Title: IDH3G Isocitrate dehydrogenase [NAD] subunit, mitochondrial, Macaca mulatta [A0A1D5QTA6]

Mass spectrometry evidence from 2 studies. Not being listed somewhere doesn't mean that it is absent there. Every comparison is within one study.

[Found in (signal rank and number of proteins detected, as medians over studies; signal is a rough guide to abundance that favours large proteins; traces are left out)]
- hippocampus  #340 of 5800 (1 study)
- supramarginal gyrus  #360 of 6200 (1 study)
- frontal pole  #360 of 6000 (1 study)
- heart  #270 of 3300 (1 study)
- hypothalamus  #410 of 6100 (1 study)
- superior temporal gyrus  #440 of 6000 (1 study)
- kidney  #750 of 5900 (1 study)
- dorsolateral prefrontal cortex  #320 of 1100 (1 study)
- thymus  #810 of 6800 (1 study)
- primary visual cortex  #370 of 1200 (1 study)
- pituitary gland  #930 of 7200 (1 study)
- entorhinal cortex  #450 of 1300 (1 study)
- femoral artery  #780 of 3500 (1 study)
- skeletal muscle  #600 of 2000 (1 study)
- adrenal gland  #1100 of 7100 (1 study)
- duodenum  #1000 of 5900 (1 study)
- thyroid gland  #1100 of 5000 (1 study)
- ovary  #1000 of 4400 (1 study)
- fallopian tube  #1300 of 6400 (1 study)
- pancreas  #1300 of 5300 (1 study)
- stomach  #1500 of 6600 (1 study)
- spleen  #1500 of 6400 (1 study)
- ileocecum  #1400 of 5300 (1 study)
- cecum  #1600 of 6500 (1 study)
- uterus  #1500 of 4800 (1 study)
- femoral vein  #1200 of 3300 (1 study)
- skin of back  #1600 of 5300 (1 study)
- liver  #1700 of 4900 (1 study)
- carotid artery  #1800 of 4500 (1 study)
- lung  #2200 of 6200 (1 study)
- aortic arch  #2100 of 4800 (1 study)
- facial skin  #1800 of 3400 (1 study)